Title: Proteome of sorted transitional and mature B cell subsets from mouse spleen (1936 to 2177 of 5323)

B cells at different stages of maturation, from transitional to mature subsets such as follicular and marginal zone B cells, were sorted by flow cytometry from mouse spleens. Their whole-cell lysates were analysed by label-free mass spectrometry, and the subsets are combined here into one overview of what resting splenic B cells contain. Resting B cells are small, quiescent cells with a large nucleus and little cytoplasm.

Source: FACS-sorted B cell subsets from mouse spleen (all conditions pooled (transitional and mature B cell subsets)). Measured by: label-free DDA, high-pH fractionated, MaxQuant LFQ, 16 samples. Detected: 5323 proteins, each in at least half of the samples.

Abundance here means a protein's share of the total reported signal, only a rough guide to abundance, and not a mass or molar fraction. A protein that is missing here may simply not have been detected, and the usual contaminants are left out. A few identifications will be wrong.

Arf4 (ADP-ribosylation factor 4) | 58 ppm
Ncor1 (Nuclear receptor corepressor 1) | 58 ppm
Fkbp2 (Peptidyl-prolyl cis-trans isomerase FKBP2) | 57 ppm
Strip1 (Striatin-interacting protein 1) | 57 ppm
Preb (Guanine nucleotide-exchange factor SEC12) | 57 ppm
Ass1 (Argininosuccinate synthase) | 57 ppm
Plekho2 (Pleckstrin homology domain-containing family O member 2) | 57 ppm
Nelfb (Negative elongation factor B) | 57 ppm
Slc25a20 (Mitochondrial carnitine/acylcarnitine carrier protein) | 57 ppm
Mad1l1 (Mitotic spindle assembly checkpoint protein MAD1) | 57 ppm
Rbm42 (RNA-binding protein 42) | 57 ppm
Slc25a1 (Tricarboxylate transport protein, mitochondrial) | 57 ppm
Q9D937 (Uncharacterized protein C11orf98 homolog) | 57 ppm
Exosc5 (Exosome complex component RRP46) | 57 ppm
Tbcd (Tubulin-specific chaperone D) | 57 ppm
Nt5c2 (Cytosolic purine 5'-nucleotidase) | 57 ppm
Inpp5k (Inositol polyphosphate 5-phosphatase K) | 57 ppm
Ankle2 (Ankyrin repeat and LEM domain-containing protein 2) | 57 ppm
Rap2c (Ras-related protein Rap-2c) | 56 ppm
Mpst (3-mercaptopyruvate sulfurtransferase) | 56 ppm
Tfg (TFG protein) | 56 ppm
Snrpf (Small nuclear ribonucleoprotein F) | 56 ppm
Dennd3 (DENN domain-containing protein 3) | 56 ppm
Pycr3 (Pyrroline-5-carboxylate reductase 3) | 56 ppm
Dpp9 (Dipeptidyl peptidase 9) | 56 ppm
Psme4 (Proteasome activator complex subunit 4) | 56 ppm
Champ1 (Chromosome alignment-maintaining phosphoprotein 1) | 56 ppm
Btaf1 (B-TFIID TATA-box binding protein associated factor 1) | 56 ppm
Wdr33 (pre-mRNA 3' end processing protein WDR33) | 56 ppm
Lims1 (LIM and senescent cell antigen-like-containing domain protein 1) | 56 ppm
Rnf114 (E3 ubiquitin-protein ligase RNF114) | 56 ppm
Atg3 (Ubiquitin-like-conjugating enzyme ATG3) | 56 ppm
Rab5b (Ras-related protein Rab-5B) | 56 ppm
Glrx (Glutaredoxin-1) | 56 ppm
S100a13 (Protein S100-A13) | 56 ppm
Lpcat1 (Lysophosphatidylcholine acyltransferase 1) | 56 ppm
Sypl1 (Synaptophysin-like protein 1) | 56 ppm
Rnaseh2a (Ribonuclease H2 subunit A) | 56 ppm
Bach2 (Transcription regulator protein BACH2) | 56 ppm
Pigs (GPI-anchor transamidase component PIGS) | 56 ppm
Utp14a (U3 small nucleolar RNA-associated protein 14 homolog A) | 56 ppm
Gtf3c4 (General transcription factor 3C polypeptide 4) | 56 ppm
Cdkn1b (Cyclin-dependent kinase inhibitor 1B) | 56 ppm
Nisch (Nischarin) | 56 ppm
Wdr75 (WD repeat-containing protein 75) | 55 ppm
Naa50 (N-alpha-acetyltransferase 50) | 55 ppm
Ssu72 (RNA polymerase II subunit A C-terminal domain phosphatase SSU72) | 55 ppm
Gmfb (Glia maturation factor beta) | 55 ppm
Tsfm (Elongation factor Ts, mitochondrial) | 55 ppm
Aaas (Aladin) | 55 ppm
Ddx27 (Probable ATP-dependent RNA helicase DDX27) | 55 ppm
Krr1 (KRR1 small subunit processome component homolog) | 55 ppm
Wdr46 (WD repeat-containing protein 46) | 55 ppm
Inpp5f (Phosphatidylinositide phosphatase SAC2) | 55 ppm
Phpt1 (14 kDa phosphohistidine phosphatase) | 55 ppm
Rtn3 (Reticulon-3) | 55 ppm
Nop14 (Nucleolar protein 14) | 55 ppm
Ensa (Alpha-endosulfine) | 55 ppm
Cyth1 (Cytohesin-1) | 55 ppm
Cdc23 (Cell division cycle protein 23 homolog) | 55 ppm
Capn2 (Calpain-2 catalytic subunit) | 55 ppm
Esyt2 (Extended synaptotagmin-2) | 55 ppm
Gabarapl2 (Gamma-aminobutyric acid receptor-associated protein-like 2) | 55 ppm
Parvg (Gamma-parvin) | 55 ppm
Atp6v1h (V-type proton ATPase subunit H) | 55 ppm
Ptgr2 (Prostaglandin reductase 2) | 55 ppm
Tex10 (Testis-expressed protein 10) | 55 ppm
Lrch1 (Leucine-rich repeat and calponin homology domain-containing protein 1) | 54 ppm
Nomo1 (BOS complex subunit NOMO1) | 54 ppm
Sec24b (SEC24 homolog B, COPII coat complex component) | 54 ppm
Cnpy3 (Protein canopy homolog 3) | 54 ppm
Mrto4 (mRNA turnover protein 4 homolog) | 54 ppm
Timm13 (Mitochondrial import inner membrane translocase subunit Tim13) | 54 ppm
Acap2 (Arf-GAP with coiled-coil, ANK repeat and PH domain-containing protein 2) | 54 ppm
Creb1 (Cyclic AMP-responsive element-binding protein 1) | 54 ppm
Srp14 (Signal recognition particle 14 kDa protein) | 54 ppm
Dhx36 (ATP-dependent DNA/RNA helicase DHX36) | 54 ppm
Terf2ip (Telomeric repeat-binding factor 2-interacting protein 1) | 54 ppm
Pde2a (cGMP-dependent 3',5'-cyclic phosphodiesterase) | 54 ppm
Drap1 (Dr1-associated corepressor) | 54 ppm
Agps (Alkyldihydroxyacetonephosphate synthase, peroxisomal) | 54 ppm
Dimt1 (Dimethyladenosine transferase) | 54 ppm
Atp6v1c1 (V-type proton ATPase subunit C 1) | 54 ppm
Ppm1a (Protein phosphatase 1A) | 54 ppm
Clpp (ATP-dependent Clp protease proteolytic subunit, mitochondrial) | 54 ppm
Vps11 (Vacuolar protein sorting-associated protein 11 homolog) | 54 ppm
Ankhd1 (Ankyrin repeat and KH domain containing 1) | 54 ppm
Dcp1a (mRNA-decapping enzyme 1A) | 54 ppm
Bag1 (BAG family molecular chaperone regulator 1) | 54 ppm
Nup88 (Nuclear pore complex protein Nup88) | 54 ppm
Ndufa11 (NADH dehydrogenase [ubiquinone] 1 alpha subcomplex subunit 11) | 54 ppm
Map2k6 (Dual specificity mitogen-activated protein kinase kinase 6) | 54 ppm
Gnai3 (Guanine nucleotide-binding protein G(i) subunit alpha-3) | 54 ppm
Foxk1 (Forkhead box protein K1) | 54 ppm
Carmil2 (Capping protein, Arp2/3 and myosin-I linker protein 2) | 54 ppm
Nrf1 (Nuclear respiratory factor 1) | 54 ppm
Ostc (Oligosaccharyltransferase complex subunit OSTC) | 54 ppm
Qrich1 (Transcriptional regulator QRICH1) | 53 ppm
Armc10 (Armadillo repeat-containing protein 10) | 53 ppm
Paxbp1 (PAX3- and PAX7-binding protein 1) | 53 ppm
Exosc6 (Exosome complex component MTR3) | 53 ppm
Czib (CXXC motif containing zinc binding protein) | 53 ppm
Usp15 (Ubiquitin carboxyl-terminal hydrolase 15) | 53 ppm
Bcl2l13 (Bcl-2-like protein 13) | 53 ppm
Htra2 (Serine protease HTRA2, mitochondrial) | 53 ppm
Ahcyl2 (Putative adenosylhomocysteinase 3) | 53 ppm
Gbp6 (Guanylate-binding protein 6) | 53 ppm
Exosc1 (Exosome complex component CSL4) | 53 ppm
Ylpm1 (YLP motif-containing protein 1) | 53 ppm
Lrrk2 (Leucine-rich repeat serine/threonine-protein kinase 2) | 53 ppm
Btf3l4 (Transcription factor BTF3 homolog 4) | 53 ppm
Prpf38a (Pre-mRNA-splicing factor 38A) | 53 ppm
Mccc1 (Methylcrotonoyl-CoA carboxylase subunit alpha, mitochondrial) | 53 ppm
Phf3 (PHD finger protein 3) | 53 ppm
Sbno1 (Protein strawberry notch homolog 1) | 52 ppm
Sec63 (Translocation protein SEC63 homolog) | 52 ppm
Golga3 (Golgin subfamily A member 3) | 52 ppm
Lamtor3 (Ragulator complex protein LAMTOR3) | 52 ppm
Pus7 (Pseudouridylate synthase 7 homolog) | 52 ppm
Gatd1 (Glutamine amidotransferase-like class 1 domain-containing protein 1) | 52 ppm
Znf592 (Zinc finger protein 592) | 52 ppm
Tmem109 (Voltage-gated monoatomic cation channel TMEM109) | 52 ppm
Stat2 (Signal transducer and activator of transcription 2) | 52 ppm
Ndufb9 (NADH dehydrogenase [ubiquinone] 1 beta subcomplex subunit 9) | 52 ppm
Agfg1 (Arf-GAP domain and FG repeat-containing protein 1) | 52 ppm
Rfx1 (MHC class II regulatory factor RFX1) | 52 ppm
Dnajc11 (DnaJ homolog subfamily C member 11) | 52 ppm
Def6 (Differentially expressed in FDCP 6) | 52 ppm
Sh3bp1 (SH3 domain-binding protein 1) | 52 ppm
Ppp4r2 (Serine/threonine-protein phosphatase 4 regulatory subunit 2) | 52 ppm
Phf6 (PHD finger protein 6) | 52 ppm
Nosip (Nitric oxide synthase-interacting protein) | 52 ppm
Sp140 (Sp140 nuclear body protein) | 52 ppm
Spin1 (Spindlin-1) | 52 ppm
Wdr18 (WD repeat-containing protein 18) | 51 ppm
Scaf4 (SR-related and CTD-associated factor 4) | 51 ppm
Tcirg1 (V-type proton ATPase subunit a) | 51 ppm
Ttll12 (Tubulin--tyrosine ligase-like protein 12) | 51 ppm
Atp6v1g1 (V-type proton ATPase subunit G 1) | 51 ppm
Ermp1 (Endoplasmic reticulum metallopeptidase 1) | 51 ppm
Tmed2 (Transmembrane emp24 domain-containing protein 2) | 51 ppm
Tbcb (Tubulin-folding cofactor B) | 51 ppm
Pum2 (Pumilio homolog 2) | 51 ppm
Ilvbl (2-hydroxyacyl-CoA lyase 2) | 51 ppm
Ptpn2 (Tyrosine-protein phosphatase non-receptor type 2) | 51 ppm
Lsm8 (U6 snRNA-associated Sm-like protein LSm8) | 51 ppm
Wdr77 (Methylosome protein WDR77) | 51 ppm
Rbm4 (RNA-binding protein 4) | 51 ppm
Mtpn (Myotrophin) | 51 ppm
Mthfs (5-formyltetrahydrofolate cyclo-ligase) | 51 ppm
Dhx30 (ATP-dependent RNA helicase DHX30) | 51 ppm
Dffb (DNA fragmentation factor subunit beta) | 51 ppm
Alad (Delta-aminolevulinic acid dehydratase) | 51 ppm
Exosc4 (Exosome complex component RRP41) | 51 ppm
Lnpk (Endoplasmic reticulum junction formation protein lunapark) | 51 ppm
Nup37 (Nucleoporin Nup37) | 51 ppm
Prkag1 (5'-AMP-activated protein kinase subunit gamma-1) | 51 ppm
Msi2 (RNA-binding protein Musashi homolog 2) | 51 ppm
Bak1 (Bcl-2 homologous antagonist/killer) | 50 ppm
Wnk1 (Serine/threonine-protein kinase WNK1) | 50 ppm
H2-Q7/H2-Q9 (H-2 class I histocompatibility antigen, Q7 alpha chain) | 50 ppm
Pogz (Pogo transposable element with ZNF domain) | 50 ppm
Rraga/Rragb (Ras-related GTP-binding protein A) | 50 ppm
Eif4g3 (Eukaryotic translation initiation factor 4 gamma 3) | 50 ppm
Irf2bpl (Probable E3 ubiquitin-protein ligase IRF2BPL) | 50 ppm
Casp3 (Caspase-3) | 50 ppm
Surf4 (Surfeit locus protein 4) | 50 ppm
Arl1 (ADP-ribosylation factor-like protein 1) | 50 ppm
Tapt1 (Transmembrane anterior posterior transformation protein 1) | 50 ppm
Gm2a (Ganglioside GM2 activator) | 50 ppm
Elp2 (Elongator complex protein 2) | 50 ppm
Smarca2 (SWI/SNF-related matrix-associated actin-dependent regulator of chromatin subfamily A member 2) | 50 ppm
Dmap1 (DNA methyltransferase 1-associated protein 1) | 50 ppm
Pip4k2a (Phosphatidylinositol 5-phosphate 4-kinase type-2 alpha) | 50 ppm
Tfrc (Transferrin receptor protein 1) | 50 ppm
Mcmbp (Mini-chromosome maintenance complex-binding protein) | 50 ppm
Arfip1 (Arfaptin-1) | 49 ppm
Ppp1cc (Serine/threonine-protein phosphatase PP1-gamma catalytic subunit) | 49 ppm
Dnaja3 (DnaJ homolog subfamily A member 3, mitochondrial) | 49 ppm
Irf4 (Interferon regulatory factor 4) | 49 ppm
Araf (Serine/threonine-protein kinase A-Raf) | 49 ppm
Gne (Bifunctional UDP-N-acetylglucosamine 2-epimerase/N-acetylmannosamine kinase) | 49 ppm
Heatr5b (HEAT repeat-containing protein 5B) | 49 ppm
Klc1 (Kinesin light chain 1) | 49 ppm
Tubgcp2 (Gamma-tubulin complex component 2) | 49 ppm
Casp6 (Caspase-6) | 49 ppm
Gmppa (Mannose-1-phosphate guanylyltransferase regulatory subunit alpha) | 49 ppm
Urb1 (Nucleolar pre-ribosomal-associated protein 1) | 49 ppm
Strn4 (Striatin-4) | 49 ppm
Lypla1 (Acyl-protein thioesterase 1) | 49 ppm
Mavs (Mitochondrial antiviral-signaling protein) | 49 ppm
Rhof (Rho-related GTP-binding protein RhoF) | 49 ppm
Nedd4 (E3 ubiquitin-protein ligase NEDD4) | 49 ppm
Cpsf7 (Cleavage and polyadenylation specificity factor subunit 7) | 49 ppm
Ddx52 (Probable ATP-dependent RNA helicase DDX52) | 49 ppm
Oard1 (ADP-ribose glycohydrolase OARD1) | 49 ppm
Bud23 (18S rRNA (guanine-N(7))-methyltransferase) | 49 ppm
Cbx8 (Chromobox protein homolog 8) | 49 ppm
Rcn2 (Reticulocalbin-2) | 49 ppm
Mob4 (MOB-like protein phocein) | 49 ppm
Naa10 (N-alpha-acetyltransferase 10) | 48 ppm
Tradd (Tumor necrosis factor receptor type 1-associated DEATH domain protein) | 48 ppm
Zfp62 (Zinc finger protein 62) | 48 ppm
Eloa (Elongin-A) | 48 ppm
Wapl (Wings apart-like protein homolog) | 48 ppm
Lig1 (DNA ligase 1) | 48 ppm
Rras2 (Ras-related protein R-Ras2) | 48 ppm
Uba3 (NEDD8-activating enzyme E1 catalytic subunit) | 48 ppm
Denr (Density-regulated protein) | 48 ppm
Wdr44 (WD repeat-containing protein 44) | 48 ppm
Pxn (Paxillin) | 48 ppm
Mtx1 (Metaxin-1) | 48 ppm
Syf2 (Pre-mRNA-splicing factor SYF2) | 48 ppm
Wac (WW domain-containing adapter protein with coiled-coil) | 48 ppm
Ndufa2 (NADH dehydrogenase [ubiquinone] 1 alpha subcomplex subunit 2) | 48 ppm
Atox1 (Copper transport protein ATOX1) | 48 ppm
Cbl (E3 ubiquitin-protein ligase CBL) | 47 ppm
Arf5 (ADP-ribosylation factor 5) | 47 ppm
Lyar (Cell growth-regulating nucleolar protein) | 47 ppm
Lancl2 (LanC-like protein 2) | 47 ppm
Nol7 (U3 small nucleolar RNA-associated protein NOL7) | 47 ppm
Nucb2 (Nucleobindin-2) | 47 ppm
Crebbp (Histone lysine acetyltransferase CREBBP) | 47 ppm
Atp6v0c (V-type proton ATPase 16 kDa proteolipid subunit c) | 47 ppm
Ap3m1 (AP-3 complex subunit mu-1) | 47 ppm
Nol6 (Nucleolar protein 6) | 47 ppm
Nup35 (Nucleoporin NUP35) | 47 ppm
Adar (Double-stranded RNA-specific adenosine deaminase) | 47 ppm
Nudcd1 (NudC domain-containing protein 1) | 47 ppm
Metap1 (Methionine aminopeptidase 1) | 47 ppm
Asl (Argininosuccinate lyase) | 47 ppm
Trappc8 (Trafficking protein particle complex 8) | 47 ppm
Nifk (MKI67 FHA domain-interacting nucleolar phosphoprotein) | 47 ppm
Cul2 (Cullin-2) | 47 ppm
Mpdu1 (Mannose-P-dolichol utilization defect 1 protein) | 47 ppm
Mtmr3 (Phosphatidylinositol-3,5-bisphosphate 3-phosphatase MTMR3) | 47 ppm
Uchl1 (Ubiquitin carboxyl-terminal hydrolase isozyme L1) | 47 ppm
Sdf2l1 (Stromal cell-derived factor 2-like protein 1) | 47 ppm
Chmp1a (Charged multivesicular body protein 1a) | 47 ppm
Runx1 (Runt-related transcription factor 1) | 47 ppm
Sbf1 (Myotubularin-related protein 5) | 47 ppm
D8Ertd738e (Leydig cell tumor 10 kDa protein homolog) | 47 ppm